Title: EEF2 (Eukaryotic translation elongation factor 2), Canis lupus

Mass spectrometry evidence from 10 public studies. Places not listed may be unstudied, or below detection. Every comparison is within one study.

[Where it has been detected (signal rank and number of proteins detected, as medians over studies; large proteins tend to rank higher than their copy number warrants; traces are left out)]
SI-6 cells (Canis lupus familiaris with Influenza A virus) [#43 of 1300 (1 study)]
MDCK cells (Canis lupus familiaris with Influenza A virus) [#46 of 1300 (1 study)]
endothelial colony-forming cells [#110 of 7200 (1 study)]
mammary tumor [#110 of 2000 (1 study)]

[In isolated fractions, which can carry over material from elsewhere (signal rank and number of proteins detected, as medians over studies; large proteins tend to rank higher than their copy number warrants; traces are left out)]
adipose-derived mesenchymal stem cells, culture medium [#20 of 580 (2 studies, 14 to 25)]
dog uterine stromal cells, extracellular vesicles [#84 of 2200 (1 study)]
jejunum, mucus [#200 of 3500 (1 study)]
distal colon, mucus [#200 of 3600 (1 study)]
duodenum, mucus [#220 of 3300 (1 study)]
cecum, mucus [#210 of 2700 (1 study)]
ileum, mucus [#240 of 3100 (1 study)]
MDCK cells, extracellular vesicles [#110 of 680 (2 studies, 65 to 160)]
proximal colon, mucus [#260 of 3200 (1 study)]

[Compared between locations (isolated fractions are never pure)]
pooled cerebrospinal fluid from dogs; SEC fraction 3 (EV-enriched) vs intact CSF: 70-fold higher (n=3)
pooled cerebrospinal fluid from dogs; SEC fraction 3 vs SEC fraction 4: 3.1-fold higher (n=3)
pooled cerebrospinal fluid from dogs; SEC fraction 3 vs SEC fraction 5: 8.6-fold higher (n=3)